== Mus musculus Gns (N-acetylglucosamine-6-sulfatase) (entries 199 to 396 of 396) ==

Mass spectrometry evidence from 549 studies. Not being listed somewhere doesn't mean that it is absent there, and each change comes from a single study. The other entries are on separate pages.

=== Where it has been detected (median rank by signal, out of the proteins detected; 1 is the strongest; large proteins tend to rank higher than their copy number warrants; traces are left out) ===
- primary neurons [#3400 of 9200 (1 study)]
- round spermatids [#2800 of 6100 (2 studies, 2300 to 3200)]
- small intestine [#2800 of 6000 (2 studies, 2600 to 3000)]
- granulosa cells [#2000 of 3200 (1 study)]
- adipose tissue [#2900 of 6500 (1 study)]
- retinal progenitor cells [#2500 of 4700 (1 study)]
- posterior presomitic mesoderm [#3100 of 7400 (1 study)]
- pancreas [#3100 of 7400 (2 studies, 3000 to 3300)]
- bone marrow neutrophils [#2300 of 3700 (2 studies, 1900 to 2700)]
- heart [#2600 of 4700 (13 studies, middle half 1800 to 3000)]
- tendon [#2300 of 3600 (1 study)]
- intestinal organoids [#2800 of 5300 (2 studies, 2600 to 3000)]
- full-grown oocytes [#2500 of 4200 (1 study)]
- dorsal root ganglion [#3400 of 7900 (3 studies, 2600 to 3500)]
- thalamus [#3600 of 8800 (1 study)]
- left atrium [#2800 of 5300 (2 studies, 2700 to 2900)]
- colon [#3000 of 6100 (6 studies, 140 to 3900)]
- bone marrow inflammatory monocytes [#3200 of 6700 (1 study)]
- Pfa1 cells [#2500 of 4100 (1 study)]
- heart left ventricle [#2800 of 5000 (3 studies, 2000 to 3400)]
- retina [#2900 of 5300 (8 studies, middle half 1400 to 3200)]
- γδT17 cells [#3100 of 6100 (1 study)]
- CGR8 cells [#3100 of 6000 (1 study)]
- blastocyst [#2900 of 5200 (2 studies, 1700 to 4100)]
- prefrontal cortex [#3100 of 5600 (4 studies, 3000 to 3500)]
- right atrium [#3000 of 5500 (2 studies, 2800 to 3300)]
- embryonic cerebral cortex [#3200 of 6200 (2 studies, 2800 to 3600)]
- preCFU-E bone marrow progenitors [#2700 of 4400 (1 study)]
- diaphragm [#3200 of 6100 (1 study)]
- brain [#3200 of 6000 (20 studies, middle half 2500 to 3800)]
- cerebral cortex [#3400 of 6700 (6 studies, 1700 to 4500)]
- hypothalamus [#3500 of 7100 (3 studies, 3000 to 3500)]
- AML cells [#3200 of 5600 (1 study)]
- hippocampus [#3100 of 5500 (15 studies, middle half 2800 to 3700)]
- small cell lung cancer cells [#3200 of 5700 (1 study)]
- embryonic stem cells [#3100 of 5500 (12 studies, middle half 2500 to 3400)]
- lung adenocarcinoma cells [#3200 of 5500 (1 study)]
- neocortex [#3100 of 5100 (1 study)]
- lineage-negative bone marrow cells [#2700 of 4000 (1 study)]
- Ba/F3 cells [#3200 of 5300 (2 studies, 3100 to 3200)]
- bone marrow monocytes [#2800 of 4100 (1 study)]
- right ventricle [#3100 of 4900 (3 studies, 2800 to 3200)]
- midbrain [#3100 of 5100 (1 study)]
- Hoxb8 progenitor cells [#3000 of 4800 (1 study)]
- late 1-cell embryo [#3200 of 5200 (2 studies, 2900 to 3500)]
- CD4+ T cells [#3800 of 7200 (4 studies, 2500 to 4100)]
- soleus muscle [#3200 of 5000 (3 studies, 2100 to 3300)]
- calvaria [#3100 of 4600 (1 study)]
- nucleus accumbens [#3400 of 5400 (1 study)]
- striatum [#3800 of 6500 (5 studies, 2400 to 5500)]
- E0771 cells [#3600 of 6000 (1 study)]
- gastruloids [#3300 of 5000 (1 study)]
- MII oocytes [#3400 of 5200 (2 studies, 3200 to 3500)]
- ML-1 cells [#3900 of 7000 (1 study)]
- left ventricle [#3300 of 4900 (3 studies, 2800 to 3800)]
- cytotoxic T cells [#3900 of 6800 (3 studies, 3500 to 4500)]
- cortical neurons (Mus musculus with West Nile virus) [#3400 of 4800 (1 study)]
- lymph node T cells [#4200 of 7000 (1 study)]
- ileum [#3900 of 6100 (1 study)]
- mammary xenograft tumor (Homo sapiens with Mus musculus) [#4800 of 8100 (1 study)]
- T cells [#4400 of 6800 (2 studies, 4200 to 4600)]
- blood progenitor cells [#5700 of 8300 (1 study)]

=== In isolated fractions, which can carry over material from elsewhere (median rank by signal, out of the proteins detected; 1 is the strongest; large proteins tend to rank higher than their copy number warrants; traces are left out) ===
- 9091 pancreatic cancer cells, culture medium [#90 of 2700 (1 study)]
- small intestinal epithelial cells, cytosol [#160 of 4900 (1 study)]
- cancer-associated fibroblasts, culture medium [#190 of 3400 (1 study)]
- MC3T3-E1 osteoblasts, extracellular vesicles [#90 of 650 (1 study)]
- hepatic stellate cells, cytosol [#230 of 3100 (1 study)]
- 8661 pancreatic cancer cells, culture medium [#210 of 2600 (1 study)]
- small intestinal epithelial cells, membranes [#340 of 6400 (1 study)]
- brain endothelial cells, culture medium [#200 of 2000 (1 study)]
- iKras PDAC cells, RNA-bound proteins (OOPS interface) [#240 of 2200 (1 study)]
- fibroblasts, culture medium [#240 of 1900 (2 studies, 220 to 260)]
- bone marrow-derived macrophages, phagosomes [#310 of 2100 (1 study)]
- RAW264.7 cells, culture medium [#180 of 680 (1 study)]
- reprogrammed hepatocytes, culture medium [#280 of 1700 (1 study)]
- bone marrow-derived macrophages, culture medium [#240 of 1200 (1 study)]
- primary myoblasts, cytoplasm [#560 of 3800 (1 study)]
- bone marrow-derived dendritic cells, phagosomes [#430 of 2300 (1 study)]
- splenic dendritic cells, intracellular compartment [#420 of 1500 (1 study)]
- dental epithelium, nucleus [#500 of 2000 (1 study)]
- hepatic stellate cells, membranes [#710 of 3900 (1 study)]
- dermal microvascular endothelial cells, extracellular vesicles [#680 of 3300 (1 study)]
- astrocytes, culture medium [#770 of 3400 (1 study)]
- embryonic fibroblasts, membranes [#820 of 3700 (1 study)]
- bone marrow, membranes [#1300 of 8500 (1 study)]
- cerebral cortex, synaptosomes [#1300 of 8100 (1 study)]
- hippocampus, synaptosomes [#1400 of 8100 (1 study)]
- brown adipose tissue, mitochondria [#1100 of 4300 (1 study)]
- bone marrow neutrophils, neutrophil extracellular traps (Mus musculus with SFTS virus) [#1100 of 4200 (1 study)]
- mesothelial cells, membranes [#1400 of 6000 (1 study)]
- C2C12 cells, cytoplasm [#1500 of 6900 (1 study)]
- gonadal white adipocytes, culture medium [#1600 of 6900 (1 study)]
- bone marrow neutrophils, neutrophil extracellular traps [#1400 of 4600 (1 study)]
- bone marrow, cytoplasm [#1900 of 7300 (1 study)]
- hippocampus, cytosol [#2000 of 7800 (1 study)]
- cerebral cortex, cytosol [#2100 of 8200 (1 study)]

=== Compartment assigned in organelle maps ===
- lysosome [kidney, liver, E14TG2a cells]

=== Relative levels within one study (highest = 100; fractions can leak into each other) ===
- kidney 100, liver 63, brain 37
- lung 100, spleen 30, kidney 23, thymus 6
- cultured microglia 100, BV-2 cells 17, microglia 16
- kidney 100, liver 63, spleen 55, subcutaneous white adipose tissue 55, down to brain 18
- dorsal spinal cord 100, paw skin 47, dorsal root ganglion 34, sciatic nerve 33
- fractions of 4T1 cells: motile vesicles 100, 2800 g pellet 20, blebbisomes 14, large extracellular vesicles 6, down to small extracellular vesicles 4

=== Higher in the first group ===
- anti-CD40 (40 h) vs naive [B cells purified from lymph nodes of adult C57BL/6 mice]: 1.5-fold (n=3)
- quizartinib (24 h) vs untreated [mouse Ba/F3 cells expressing FLT3-ITD with the insertion in the juxtamembrane domain]: 1.7-fold (n=4)
- L-carnitine vs none, both under mTOR inhibitor for 2 days [single pre-implantation mouse embryos]: 1.7-fold (n=5)
- Compound 27 Elovl1 inhibitor (5 days) vs vehicle [cytoplasmic fraction of bone marrow cells from INR leukemic mice co-cultured with bone marrow endothelial cells]: 2.3-fold (n=3)
- LPS plus dexamethasone vs LPS alone (24 h) [bone marrow-derived macrophages differentiated in vitro with M-CSF from C57BL/6J mice]: 1.5-fold (n=4)
- mannose receptor knockout vs wild type, unchallenged [bronchoalveolar lavage fluid of mice]: 9.8-fold
- Zbed6 knockout vs wild type [C2C12 mouse myoblast cells]: 2.5-fold
- sorafenib vs DMSO [C2C12 mouse myotubes]: 1.5-fold (n=3)
- pexidartinib (PLX3397) microglia depletion vs untreated control [cerebrospinal fluid of 3-month-old C57BL/6J mice]: 2.1-fold (n=9)
- lysolecithin lesion at 7 dpi vs no injection [corpus callosum of mice]: 1.6-fold (n=4)
- lysolecithin lesion at 14 dpi vs no injection [corpus callosum of mice]: 1.6-fold (n=5)
- treated vs untreated [distal colon of mice]: 1.6-fold (n=8)
- CYLD-deficient vs wild-type, day 3 of reprogramming [mouse embryonic fibroblasts and early iPSC colonies during reprogramming with Yamanaka factors]: 3-fold (n=3)
- CYLD-deficient vs wild-type, day 4 of reprogramming [mouse embryonic fibroblasts and early iPSC colonies during reprogramming with Yamanaka factors]: 1.6-fold (n=3)
- Dmxl1 and Dmxl2 double knockout vs control sgRNA [conditioned Opti-MEM medium (secretome) of doxycycline-induced Cas9 mouse embryonic fibroblasts]: 20-fold (n=5)
- 4 weeks high-fat diet then 4 weeks chow vs 8 weeks regular chow [epididymal visceral white adipose tissue of mice]: 2-fold (n=5)
- 50 nM rapamycin (40 h) vs DMSO in Ctu1 knockout cells [mouse EPP2 pancreatic cancer cells with doxycycline-induced Cas9]: 1.5-fold (n=5)
- 72 h vs 0 h [mouse embryonic stem cell-derived gastruloids]: 1.7-fold (n=3)
- 96 h vs 0 h [mouse embryonic stem cell-derived gastruloids]: 1.6-fold (n=3)
- 120 h vs 0 h [mouse embryonic stem cell-derived gastruloids]: 1.5-fold (n=3)
- medium from Atg7 knockout adipocytes vs medium from wild type adipocytes, both on high-fat diet [medium conditioned for 24 h by gonadal white adipose tissue adipocytes from high-fat-diet-fed mice]: 1.6-fold (n=4)
- heterozygous Chchd10 mutant knock-in vs wild type [heart tissue of mice]: 1.3-fold (n=4)
- AAV wild-type Rbm20 vs PBS, in wild-type mice [hearts of mice]: 1.5-fold (n=4)
- day 4 neutrophils vs day 0 progenitors, control cells [neutrophils differentiated from mouse Hoxb8 cells for 4 days vs mouse Hoxb8 cell-derived progenitors, before differentiation]: 4.2-fold (n=3)
- Pam3CSK4 priming then transfected Kdo2-lipid A vs untreated [immortalized bone-marrow-derived macrophages from mice]: 1.7-fold (n=3)
- AEP knockout vs wild type [kidney lysosomal fractions of mice]: 2.2-fold (n=3)
- unilateral ureteral obstruction vs sham operation [kidney of adult mice]: 2.7-fold (n=5)
- sepsis-associated acute kidney injury vs sepsis without kidney injury, both 24 h after LPS [kidney of adult male C57BL/6 mice]: 1.6-fold (n=6)
- K6W-Ub transgenic vs wild type, at postnatal day 1 [whole lenses of postnatal day 1 C57BL/6J mice]: 1.4-fold (n=3)
- liver-specific Lonp1 knockout vs wild type [liver of mice]: 1.7-fold (n=3)
- IgE and IL-4 vs untreated [cultured primary mouse mast cells]: 2-fold (n=4)
- day 21 vs day 7 of osteogenic differentiation [matrix vesicles isolated from extracellular matrix of MC3T3-E1 mouse osteoblast cultures]: 2.7-fold (n=3)
- osmotic stress (sucrose 450 mosm/L, 24 h) vs control medium, both Bpgm knockdown [mouse embryonic fibroblast (MEF) cells]: 1.7-fold (n=5)
- tirapazamine-resistant subline (kept in 5 µM tirapazamine) vs parental line [mouse MH22a hepatoma cells]: 1.5-fold (n=3)
- Cln3Δex7/8 homozygous vs control, at 3 months of age [acutely isolated (CD11b MACS) microglia from mice]: 1.5-fold (n=5)
- Cln3Δex7/8 homozygous vs control, at 12 months of age [acutely isolated (CD11b MACS) microglia from mice]: 1.5-fold (n=4)
- 4F mini-oocytes (day 21) vs in vivo fully grown oocytes [oocyte-like cells (mini-oocytes) induced in culture from mouse embryonic stem cells vs fully grown oocytes collected from ovaries of mice]: 2.9-fold (n=3)
- 8F mini-oocytes (day 21) vs in vivo fully grown oocytes [oocyte-like cells (mini-oocytes) induced in culture from mouse embryonic stem cells vs fully grown oocytes collected from ovaries of mice]: 3.2-fold (n=3)
- valinomycin vs vehicle [mouse NIH-3T3 fibroblasts]: 2.3-fold (n=3)
- beta-cell Vps41 knockout vs floxed control [pancreatic islets of female mice]: 1.8-fold (n=3)
- treated vs untreated [proximal colon of mice]: 1.9-fold (n=8)
- IFN-γ activation vs resting [phagosomes isolated from RAW264.7 mouse macrophages]: 1.9-fold (n=3)
- Pkp2 conditional knockout vs control [right ventricle of mice]: 1.4-fold (n=5)
- imiquimod with vehicle gel vs vehicle gel only [back skin of adult mice]: 1.6-fold (n=6)
- zygotene vs leptotene spermatocytes [sorted male germ cells from mouse testis]: 2-fold (n=3)
- 4 weeks vs 1 week of age [spleen of C57BL/6J mice]: 1.6-fold (n=10)
- smooth muscle-specific LRP1 knockout vs wild type [superior mesenteric artery of 14-week-old mice]: 1.9-fold (n=4)
- human aromatase overexpression (AROM+) vs wild type [testis of 11-month-old male mice]: 2.4-fold (n=3)
- Mov10l1 conditional knockout vs littermate control [testes of adult mice]: 1.6-fold (n=5)
- 4 weeks of hormone pellet vs before treatment [urine of mice]: 4-fold (n=8)
- 8 weeks of hormone pellet vs before treatment [urine of mice]: 5-fold (n=8)

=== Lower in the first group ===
- low-quality vs standard-quality feeder layer, medium at 6 h [conditioned medium of lethally irradiated mouse 3T3-J2 fibroblast feeder cells]: 2.1-fold (n=3)
- trametinib plus nintedanib (3 days) vs untreated [secreted proteins in concentrated culture supernatant of mouse 9091 pancreatic cancer cells]: 2.8-fold (n=3)
- trametinib plus nintedanib (7 days) vs untreated [secreted proteins in concentrated culture supernatant of mouse 9091 pancreatic cancer cells]: 1.7-fold (n=3)
- Compound 27 Elovl1 inhibitor (7 days) vs vehicle [membrane fraction of bone marrow cells from INR leukemic mice co-cultured with bone marrow endothelial cells]: 2-fold (n=3)
- 4 weeks vs 1 week of age [brain of C57BL/6J mice]: 1.8-fold (n=9)
- LPS (48 h) vs unchallenged, mannose receptor knockout mice [bronchoalveolar lavage fluid of mice]: 4.5-fold
- FOXK1 overexpression vs empty vector, both activated with CD3/CD28 for 48 h [primary CD4+ T cells from mice transduced with a Foxk1 vector vs primary CD4+ T cells from mice transduced with an empty vector]: 1.5-fold (n=4)
- day 3 vs day 0 of reprogramming, wild-type [mouse embryonic fibroblasts and early iPSC colonies during reprogramming with Yamanaka factors]: 2.3-fold (n=3)
- late 2-cell embryo vs late 1-cell embryo [mouse oocytes and preimplantation embryos]: 1.8-fold (n=3)
- 450 mOsm/l medium vs 350 mOsm/l control, both at 37 °C [quiescent primary lung fibroblasts from mice, grown to confluence in culture]: 1.4-fold (n=2)
- low arginine vs normal arginine medium, both with DMSO [mouse MBEC4 brain microvascular endothelial cells]: 1.6-fold (n=3)
- low arginine vs normal arginine medium, both with GCN2iB [mouse MBEC4 brain microvascular endothelial cells]: 1.5-fold (n=3)
- obese-mouse adipocyte EVs (ultracentrifugation) vs vehicle [SILAC heavy-labelled mouse MIN6 insulinoma cells]: 1.5-fold (n=4)
- monocytic MDSC vs TAM [purified monocytic myeloid-derived suppressor cells differentiated ex vivo from bone marrow of C57BL/6 mice vs ex vivo differentiated bone marrow-derived myeloid cells of C57BL/6 mice cultured in B16F0-MCSF conditioned medium]: 4.6-fold (n=3)
- CpG vs mock [MutuDC dendritic cell line from mouse]: 1.7-fold (n=3)
- postnatal day 5 vs day 2 [oocytes isolated from mouse ovaries]: 3.9-fold (n=6)
- 24 h 2D culture of primary hepatocytes vs whole liver [primary hepatocytes isolated from liver of adult male C57BL/6NTac mice and 2D-cultured vs liver of adult male C57BL/6NTac mice]: 3.3-fold (n=8)
- repeated LPS stimulation (LPS-tolerant) vs untreated [serum-free culture medium (secretome) of mouse RAW264.7 macrophages]: 6.7-fold (n=4)
- repeated LPS stimulation (LPS-tolerant) vs single LPS stimulation [serum-free culture medium (secretome) of mouse RAW264.7 macrophages]: 5.3-fold (n=4)

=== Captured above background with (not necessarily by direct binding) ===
- LysoTag lysosome IP vs mock IP, wild-type VPS35 [anti-HA pull-downs from immortalized mouse embryonic fibroblasts]: 31-fold (n=6)
- LysoTag lysosome IP vs mock IP, VPS35 D620N [anti-HA pull-downs from immortalized mouse embryonic fibroblasts]: 54-fold (n=6)
- LysoTag lysosome IP vs mock IP [anti-HA pull-downs from homozygous VPS35 D620N knock-in mouse embryonic fibroblasts]: 19-fold (n=6)
- TMEM192-3xHA Lyso-IP vs TMEM192-2xFlag control IP [lysosomal immunoprecipitates from doxycycline-inducible Cas9 mouse embryonic fibroblasts expressing TMEM192 tags]: 5.3-fold (n=4)
- HRP-coated bead phagosome labeling vs BSA-coated bead (no HRP) control [phagosome lumen proximity-labeling pull-downs from immortalized mouse bone marrow-derived macrophages]: quantified only in HRP bead (n=3)
- HRP-coated E. coli phagosome labeling vs unlabeled E. coli control [phagosome lumen proximity-labeling pull-downs from immortalized mouse bone marrow-derived macrophages]: quantified only in HRP E. coli (n=3)
- LysoTag (L+) lysosome IP vs control (L-) IP [lysosome immunoprecipitates from liver of adult mice]: 61-fold (n=3)
- biotin added vs no biotin, after yeast cell uptake [streptavidin pull-downs from mouse MuTuDC dendritic cells expressing TurboID-IRAP]: 4-fold (n=4)
- TMEM192-3xHA anti-HA LysoIP vs untagged background, cells without human APOE [anti-HA lysosome immunoprecipitates from mouse Neuro-2a neuroblastoma cells]: 69-fold (n=3)
- TMEM192-3xHA anti-HA LysoIP vs untagged background, cells expressing human APOE3 [anti-HA lysosome immunoprecipitates from mouse Neuro-2a neuroblastoma cells]: 96-fold (n=3)
- TMEM192-3xHA anti-HA LysoIP vs untagged background, cells expressing human APOE4 [anti-HA lysosome immunoprecipitates from mouse Neuro-2a neuroblastoma cells]: 77-fold (n=3)

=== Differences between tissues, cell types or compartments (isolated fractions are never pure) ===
- MoVes vs small EVs [extracellular vesicles from mouse 4T1 breast cancer cells]: 30-fold higher (n=3)
- MoVes vs large EVs [extracellular vesicles from mouse 4T1 breast cancer cells]: 15-fold higher (n=3)
- brain capillary fraction vs whole brain lysate [Mus musculus]: 1.7-fold higher (n=4)
- isolated brain endothelial cells vs full brain tissue [Mus musculus]: 3.1-fold higher (n=4)
- cTECs vs mTECs [Mus musculus]: 1.5-fold higher (n=3)
- dorsal spinal cord vs dorsal root ganglia [Mus musculus]: 2.8-fold higher (n=6)
- kidney vs brain [Mus musculus]: 2.6-fold higher (n=2)
- kidney vs brain [Mus musculus]: 1.4-fold higher (n=2)
- kidney vs liver, ZT4 [Mus musculus nuclear extract]: 3.4-fold higher (n=3)
- liver vs brain [Mus musculus]: 1.7-fold higher (n=2)
- lung vs kidney [Mus musculus]: 3.7-fold higher (n=3)
- sorted mast cells vs total peritoneal exudate cells [Mus musculus]: 6.8-fold higher (n=6)
- preCFU-E vs preMegE, both wild type [Mus musculus]: 1.6-fold lower (n=3)
- thymus vs spleen [Mus musculus]: 5.4-fold lower (n=3)